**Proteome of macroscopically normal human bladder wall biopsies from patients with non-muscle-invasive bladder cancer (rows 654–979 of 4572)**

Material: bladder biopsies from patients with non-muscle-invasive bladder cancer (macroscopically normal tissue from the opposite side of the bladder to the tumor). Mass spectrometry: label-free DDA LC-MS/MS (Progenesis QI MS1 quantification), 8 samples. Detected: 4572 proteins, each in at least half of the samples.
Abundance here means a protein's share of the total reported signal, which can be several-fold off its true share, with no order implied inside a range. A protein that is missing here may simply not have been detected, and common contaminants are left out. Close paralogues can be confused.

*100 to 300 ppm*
Apoptosis-inducing factor 1, mitochondrial (AIFM1); Alpha-aminoadipic semialdehyde dehydrogenase (ALDH7A1); Amine oxidase [copper-containing] 2 (AOC2); Adipocyte plasma membrane-associated protein (APMAP); Adenine phosphoribosyltransferase (APRT); ATP synthase F(1) complex subunit delta, mitochondrial (ATP5F1D); ATP synthase peripheral stalk subunit b, mitochondrial (ATP5PB); C4b-binding protein alpha chain (C4BPA); Calponin-2 (CNN2); Coronin-1B (CORO1B); Cytochrome c oxidase subunit 4 isoform 1, mitochondrial (COX4I1); Catenin beta-1 (CTNNB1); Cytochrome c (CYCS); Dynactin subunit 2 (DCTN2); Putative hydrolase DDAH2 (DDAH2).
Dolichyl-diphosphooligosaccharide--protein glycosyltransferase 48 kDa subunit (DDOST); Spliceosome RNA helicase DDX39B (DDX39B); Dynein light chain 2, cytoplasmic (DYNLL2); Eukaryotic translation initiation factor 4H (EIF4H/TLR7); Epiplakin (EPPK1); Glucose-6-phosphate 1-dehydrogenase (G6PD); Glutathione peroxidase 2 (GPX2); Glutathione peroxidase 3 (GPX3); Heme-binding protein 2 (HEBP2); Heterogeneous nuclear ribonucleoprotein M (HNRNPM); 3-hydroxyacyl-CoA dehydrogenase type-2 (HSD17B10); Immunoglobulin lambda variable 3-21 (IGLV3-21); MICOS complex subunit MIC60 (IMMT); KN motif and ankyrin repeat domain-containing protein 2 (KANK2); Neutrophil gelatinase-associated lipocalin (LCN2).
Lamin-B2 (LMNB2); Core histone macro-H2A.2 (MACROH2A2); Microtubule-associated protein RP/EB family member 1 (MAPRE1); Mas-related G-protein coupled receptor member F (MRGPRF); Nicotinamide phosphoribosyltransferase (NAMPT); Nucleoside diphosphate kinase B (NME2); Puromycin-sensitive aminopeptidase (NPEPPS); Pyridoxal kinase (PDXK); Protein phosphatase 1 regulatory subunit 12A (PPP1R12A); Bone marrow proteoglycan (PRG2); Proteasome subunit beta type-1 (PSMB1); Proteasome subunit beta type-3 (PSMB3); Ras-related protein Rab-1B (RAB1B); Ras-related protein Rab-5C (RAB5C); Eosinophil cationic protein (RNASE3).
Large ribosomal subunit protein eL19 (RPL19); Large ribosomal subunit protein uL15 (RPL27A); Large ribosomal subunit protein uL18 (RPL5); Small ribosomal subunit protein uS11 (RPS14); Ribosome-binding protein 1 (RRBP1); Deoxynucleoside triphosphate triphosphohydrolase SAMHD1 (SAMHD1); Activated RNA polymerase II transcriptional coactivator p15 (SUB1); Heterogeneous nuclear ribonucleoprotein Q (SYNCRIP); T-complex protein 1 subunit alpha (TCP1); Tripeptidyl-peptidase 1 (TPP1); Transcription intermediary factor 1-beta (TRIM28); Twinfilin-2 (TWF2); Cytochrome b-c1 complex subunit 7 (UQCRB); Tryptophan--tRNA ligase, cytoplasmic (WARS1).

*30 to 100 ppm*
Alanine--tRNA ligase, cytoplasmic (AARS1); Phosphatidylserine lipase ABHD16A (ABHD16A); 3-ketoacyl-CoA thiolase, mitochondrial (ACAA2); Acetyl-CoA acetyltransferase, mitochondrial (ACAT1); Cytoplasmic aconitate hydratase (ACO1); Acyl-coenzyme A thioesterase 1 (ACOT1); Angiotensinogen (AGT); Adenylate kinase isoenzyme 1 (AK1); Adenylate kinase 2, mitochondrial (AK2); GTP:AMP phosphotransferase AK3, mitochondrial (AK3); Aldo-keto reductase family 1 member B10 (AKR1B10); Aflatoxin B1 aldehyde reductase member 2 (AKR7A2); THO complex subunit 4 (ALYREF).
Annexin A3 (ANXA3); AP-2 complex subunit alpha-1 (AP2A1); AP-2 complex subunit beta (AP2B1); Acylamino-acid-releasing enzyme (APEH); Apolipoprotein B-100 (APOB); ADP-ribosylation factor 4 (ARF4/ARL4A); Actin-related protein 2/3 complex subunit 1A (ARPC1A); Actin-related protein 2/3 complex subunit 3 (ARPC3); Bifunctional purine biosynthesis protein ATIC (ATIC); ATP synthase F(1) complex subunit gamma, mitochondrial (ATP5F1C); ATP synthase F(0) complex subunit e, mitochondrial (ATP5ME); ATP synthase F(0) complex subunit f, mitochondrial (ATP5MF); ATP synthase F(0) complex subunit g, mitochondrial (ATP5MG).
ATP synthase peripheral stalk subunit F6, mitochondrial (ATP5PF); B-cell receptor-associated protein 31 (BCAP31); Branched-chain-amino-acid aminotransferase, mitochondrial (BCAT2); BH3-interacting domain death agonist (BID); Complement C1q subcomponent subunit B (C1QB); Complement C1q subcomponent subunit C (C1QC); Calcium/calmodulin-dependent protein kinase type II subunit alpha (CAMK2A); Caveolae-associated protein 3 (CAVIN3); Chromobox protein homolog 1 (CBX1); Chromobox protein homolog 3 (CBX3); CD151 antigen (CD151/TSPAN11); Putative inactive carboxylesterase 4 (CES1P1); Complement factor H-related protein 1 (CFHR1).
Cytoskeleton-associated protein 4 (CKAP4); Creatine kinase S-type, mitochondrial (CKMT2); Tetranectin (CLEC3B); Chymase (CMA1); N-acylneuraminate cytidylyltransferase (CMAS); UMP-CMP kinase (CMPK1); 2',3'-cyclic-nucleotide 3'-phosphodiesterase (CNP); Protein canopy homolog 2 (CNPY2); Collagen alpha-1(XV) chain (COL15A1); Collagen alpha-6(IV) chain (COL4A6); Coatomer subunit beta' (COPB2); Cytochrome c oxidase subunit 5B, mitochondrial (COX5B); Cytochrome c oxidase subunit 7A2, mitochondrial (COX7A2).
Copine-3 (CPNE3); Dipeptidyl peptidase 1 (CTSC); Protein CutA (CUTA); Cytochrome b5 type B (CYB5B); NADH-cytochrome b5 reductase 1 (CYB5R1); CXXC motif containing zinc binding protein (CZIB); Aspartate--tRNA ligase, cytoplasmic (DARS1); Acyl-CoA-binding protein (DBI); L-xylulose reductase (DCXR); ATP-dependent RNA helicase DDX1 (DDX1); Probable ATP-dependent RNA helicase DDX17 (DDX17); ATP-dependent RNA helicase DDX3X (DDX3X); Probable ATP-dependent RNA helicase DDX5 (DDX5).
ATP-dependent RNA helicase A (DHX9); Dynamin-2 (DNM2); Endothelin-converting enzyme 1 (ECE1); Enoyl-CoA delta isomerase 1, mitochondrial (ECI1); EF-hand domain-containing protein D2 (EFHD2); EH domain-containing protein 1 (EHD1); EH domain-containing protein 4 (EHD4); Eukaryotic translation initiation factor 3 subunit I (EIF3I); Eukaryotic translation initiation factor 3 subunit J (EIF3J); Eukaryotic initiation factor 4A-II (EIF4A2); Eukaryotic translation initiation factor 6 (EIF6); Band 4.1-like protein 2 (EPB41L2); Endoplasmic reticulum aminopeptidase 1 (ERAP1).
Erlin-2 (ERLIN2); Endoplasmic reticulum resident protein 44 (ERP44); Electron transfer flavoprotein subunit alpha, mitochondrial (ETFA); RNA-binding protein EWS (EWSR1); Fibulin-5 (FBLN5); Fermitin family homolog 1 (FERMT1); Fermitin family homolog 3 (FERMT3); Peptidyl-prolyl cis-trans isomerase FKBP4 (FKBP4); Ferritin heavy chain (FTH1); Ferritin light chain (FTL); Lysosomal alpha-glucosidase (GAA); Glutamine amidotransferase-like class 1 domain-containing protein 3, mitochondrial (GATD3); Golgi-associated plant pathogenesis-related protein 1 (GLIPR2).
Guanine nucleotide-binding protein G(s) subunit alpha isoforms XLas (GNAS); Guanine nucleotide-binding protein G(I)/G(S)/G(O) subunit gamma-12 (GNG12); Glucosamine-6-phosphate deaminase 1 (GNPDA1); Aspartate aminotransferase, cytoplasmic (GOT1); Glycerol-3-phosphate dehydrogenase, mitochondrial (GPD2); Glutathione peroxidase 1 (GPX1); Glutathione S-transferase kappa 1 (GSTK1); Glutathione S-transferase Mu 2 (GSTM2); Glutathione S-transferase theta-1 (GSTT1); General transcription factor II-I (GTF2I); Glycogenin-1 (GYG1); Signal peptide peptidase (HM13); Hydroxymethylglutaryl-CoA synthase, cytoplasmic (HMGCS1).
Histamine N-methyltransferase (HNMT); Heterogeneous nuclear ribonucleoprotein A/B (HNRNPAB); Heterogeneous nuclear ribonucleoprotein D-like (HNRNPDL); Heterogeneous nuclear ribonucleoprotein H3 (HNRNPH3); Very-long-chain 3-oxoacyl-CoA reductase (HSD17B12); Peroxisomal multifunctional enzyme type 2 (HSD17B4); Heat shock 70 kDa protein 4 (HSPA4); Heat shock protein 105 kDa (HSPH1); Hypoxia up-regulated protein 1 (HYOU1); Isocitrate dehydrogenase [NAD] subunit alpha, mitochondrial (IDH3A); Immunoglobulin heavy variable 3-7 (IGHV3-7); Immunoglobulin kappa variable 3-11 (IGKV3-11); Immunoglobulin kappa variable 4-1 (IGKV4-1).
Interleukin enhancer-binding factor 3 (ILF3); Lysine--tRNA ligase (KARS1/LMTK2); BTB/POZ domain-containing protein KCTD12 (KCTD12); KH domain-containing, RNA-binding, signal transduction-associated protein 1 (KHDRBS1); Chromosome-associated kinesin KIF4A (KIF4A/KIF16B); Importin subunit beta-1 (KPNB1); Laminin subunit beta-1 (LAMB1); Lysosome-associated membrane glycoprotein 1 (LAMP1); Cytosol aminopeptidase (LAP3); LIM and senescent cell antigen-like-containing domain protein 1 (LIMS1); LIM and cysteine-rich domains protein 1 (LMCD1); Lon protease homolog, mitochondrial (LONP1); Lymphocyte-specific protein 1 (LSP1).
Leukotriene A-4 hydrolase (LTA4H); Acyl-protein thioesterase 1 (LYPLA1); S-adenosylmethionine synthase isoform type-2 (MAT2A); Matrilin-2 (MATN2); Matrin-3 (MATR3); Membrane-bound acylglycerophosphatidylinositol O-acyltransferase MBOAT7 (MBOAT7); Microsomal glutathione S-transferase 1 (MGST1); Myeloperoxidase (MPO); S-methyl-5'-thioadenosine phosphorylase (MTAP); Mitochondrial carrier homolog 2 (MTCH2); Myoferlin (MYOF); Marginal zone B- and B1-cell-specific protein (MZB1); N-acetyl-D-glucosamine kinase (NAGK).
N-acetylneuraminate-9-phosphate synthase (NANS); Nucleosome assembly protein 1-like 1 (NAP1L1); Nucleosome assembly protein 1-like 4 (NAP1L4); Alpha-soluble NSF attachment protein (NAPA); Asparagine--tRNA ligase, cytoplasmic (NARS1); Neural cell adhesion molecule 1 (NCAM1); Protein NDRG2 (NDRG2); Cytochrome c oxidase subunit NDUFA4 (NDUFA4); NADH dehydrogenase [ubiquinone] 1 beta subcomplex subunit 11, mitochondrial (NDUFB11); NADH dehydrogenase [ubiquinone] 1 beta subcomplex subunit 5, mitochondrial (NDUFB5); NADH dehydrogenase [ubiquinone] flavoprotein 1, mitochondrial (NDUFV1); Neuronal growth regulator 1 (NEGR1); NAD(P)H dehydrogenase [quinone] 1 (NQO1).
ADP-sugar pyrophosphatase (NUDT5); 2-oxoglutarate dehydrogenase complex component E1 (OGDH/OGDHL); Obg-like ATPase 1 (OLA1); Osteoclast-stimulating factor 1 (OSTF1); Proliferation-associated protein 2G4 (PA2G4); Polyadenylate-binding protein 1 (PABPC1); Platelet-activating factor acetylhydrolase IB subunit beta (PAFAH1B1); Platelet-activating factor acetylhydrolase IB subunit alpha2 (PAFAH1B2); Protein-L-isoaspartate(D-aspartate) O-methyltransferase (PCMT1); Prenylcysteine oxidase 1 (PCYOX1); Pyruvate dehydrogenase E1 component subunit alpha, somatic form, mitochondrial (PDHA1); PDZ and LIM domain protein 5 (PDLIM5); ATP-dependent 6-phosphofructokinase, liver type (PFKL).
D-3-phosphoglycerate dehydrogenase (PHGDH); 14 kDa phosphohistidine phosphatase (PHPT1); Phosphatidylinositol transfer protein beta isoform (PITPNB); Perilipin-3 (PLIN3); Proteolipid protein 2 (PLP2); NADPH--cytochrome P450 reductase (POR); Peroxiredoxin-4 (PRDX4); Prolyl endopeptidase (PREP); cAMP-dependent protein kinase type I-alpha regulatory subunit (PRKAR1A); cAMP-dependent protein kinase type II-alpha regulatory subunit (PRKAR2A); Proteasome subunit alpha type-2 (PSMA2); Proteasome subunit alpha type-6 (PSMA6); Proteasome subunit alpha type-7 (PSMA7).
Proteasome subunit beta type-2 (PSMB2); Proteasome subunit beta type-4 (PSMB4); 26S proteasome non-ATPase regulatory subunit 1 (PSMD1); Paraspeckle component 1 (PSPC1); Serine/threonine-protein phosphatase 2A activator (PTPA); Transcriptional activator protein Pur-alpha (PURA/SLC32A1); Glycogen phosphorylase, liver form (PYGL); Ras-related protein Rab-11A (RAB11A); Ras-related protein Rab-14 (RAB14); Ras-related protein Rab-23 (RAB23); Ras-related protein Rab-2A (RAB2A); UV excision repair protein RAD23 homolog B (RAD23B); Retinol-binding protein 4 (RBP4).
Aminopeptidase B (RNPEP); Putative ribosomal protein uL13-like (RPL13AP3); Large ribosomal subunit protein eL14 (RPL14); Large ribosomal subunit protein eL15 (RPL15); Large ribosomal subunit protein eL20 (RPL18A); Large ribosomal subunit protein eL21 (RPL21); Large ribosomal subunit protein eL24 (RPL24); Large ribosomal subunit protein eL27 (RPL27); Large ribosomal subunit protein uL29 (RPL35); Large ribosomal subunit protein eL36 (RPL36); Large ribosomal subunit protein eL6 (RPL6); Small ribosomal subunit protein eS10 (RPS10); Small ribosomal subunit protein uS15 (RPS13).
Small ribosomal subunit protein uS8 (RPS15A); Small ribosomal subunit protein uS9 (RPS16); Small ribosomal subunit protein uS13 (RPS18); Small ribosomal subunit protein uS10 (RPS20); Small ribosomal subunit protein uS12 (RPS23); Small ribosomal subunit protein eS28 (RPS28); Small ribosomal subunit protein eS1 (RPS3A); Small ribosomal subunit protein uS4 (RPS9); RNA-splicing ligase RtcB homolog (RTCB); Small COPII coat GTPase SAR1A (SAR1A); Lysosome membrane protein 2 (SCARB2); Secernin-1 (SCRN1); Succinate dehydrogenase [ubiquinone] iron-sulfur subunit, mitochondrial (SDHB).
Protein SEC13 homolog (SEC13); Vesicle-trafficking protein SEC22b (SEC22B); SERPINE1 mRNA-binding protein 1 (SERBP1); Serpin B5 (SERPINB5); Alpha-2-antiplasmin (SERPINF2); 14-3-3 protein sigma (SFN); Splicing factor, proline- and glutamine-rich (SFPQ); Sphingosine-1-phosphate lyase 1 (SGPL1); Signal-induced proliferation-associated 1-like protein 2 (SIPA1L2); S-phase kinase-associated protein 1 (SKP1); Sodium/hydrogen exchanger 1 (SLC9A1); Staphylococcal nuclease domain-containing protein 1 (SND1); Small nuclear ribonucleoprotein Sm D1 (SNRPD1).
Small nuclear ribonucleoprotein Sm D2 (SNRPD2); Beta-2-syntrophin (SNTB2); Superoxide dismutase [Cu-Zn] (SOD1); Sorbin and SH3 domain-containing protein 2 (SORBS2); Spectrin beta chain, non-erythrocytic 4 (SPTBN4); Sulfide:quinone oxidoreductase, mitochondrial (SQOR); Signal recognition particle subunit SRP54 (SRP54); Single-stranded DNA-binding protein, mitochondrial (SSBP1); Syntaxin-7 (STX7); Succinate--CoA ligase [GDP-forming] subunit beta, mitochondrial (SUCLG2); Supervillin (SVIL); Protein TFG (TFG/PDE4DIP/KRT39); Transmembrane emp24 domain-containing protein 9 (TMED9).
Lamina-associated polypeptide 2, isoforms beta/gamma (TMPO); Tenascin (TNC); Tensin-2 (TNS2); Putative tenascin-XA (TNXA); Torsin-1A-interacting protein 1 (TOR1AIP1); Translationally-controlled tumor protein (TPT1); Transformer-2 protein homolog beta (TRA2B); Thiosulfate sulfurtransferase (TST/PNMA2); Thioredoxin domain-containing protein 17 (TXNDC17); Thioredoxin-like protein 1 (TXNL1); Ubiquitin-conjugating enzyme E2 D2 (UBE2D2); E3 ubiquitin-protein ligase UBR4 (UBR4/RB1CC1); UDP-glucose 6-dehydrogenase (UGDH).
UTP--glucose-1-phosphate uridylyltransferase (UGP2); Ubiquitin carboxyl-terminal hydrolase 5 (USP5); Vesicle-associated membrane protein 2 (VAMP2); Vesicle-associated membrane protein-associated protein A (VAPA); Vasodilator-stimulated phosphoprotein (VASP); Vacuolar protein sorting-associated protein 35 (VPS35); Y-box-binding protein 3 (YBX3).